== Proton-translocating NAD(P)(+) transhydrogenase (NNT), Gallus gallus ==

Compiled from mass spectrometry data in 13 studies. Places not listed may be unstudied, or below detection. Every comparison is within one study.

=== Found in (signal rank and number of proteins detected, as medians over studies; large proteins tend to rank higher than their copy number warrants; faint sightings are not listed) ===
- bursa of Fabricius (Gallus gallus with Reticuloendotheliosis virus)  no. 140 of 5600 (1 study)
- liver  no. 160 of 3300 (2 studies, 99 to 210)
- embryonic fibroblasts  no. 240 of 2300 (1 study)
- breast muscle  no. 220 of 840 (2 studies, 150 to 280)
- chondrogenic micromass culture  no. 580 of 5900 (1 study)
- DT40 cells  no. 690 of 5100 (2 studies, 510 to 880)
- skeletal muscle  no. 360 of 1000 (1 study)
- brain  no. 900 of 6300 (1 study)
- midbrain  no. 2000 of 5800 (1 study)

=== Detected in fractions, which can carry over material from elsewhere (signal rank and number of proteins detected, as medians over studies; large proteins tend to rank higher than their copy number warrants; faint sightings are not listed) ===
- pectoralis major muscle, sarcoplasmic reticulum  no. 73 of 1700 (1 study)

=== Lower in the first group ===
- day 15 vs day 1 of chondrogenic culture — chondrogenic micromass cultures from chicken embryonic limb bud chondroprogenitor cells — 3.3-fold (n=3)
- day 6 vs day 1 of chondrogenic culture — chondrogenic micromass cultures from chicken embryonic limb bud chondroprogenitor cells — 2.5-fold (n=3)

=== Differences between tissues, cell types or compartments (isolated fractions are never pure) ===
- migrasomes (trypsin) vs cell body — Gallus gallus embryo cells — 2.7-fold higher (n=2)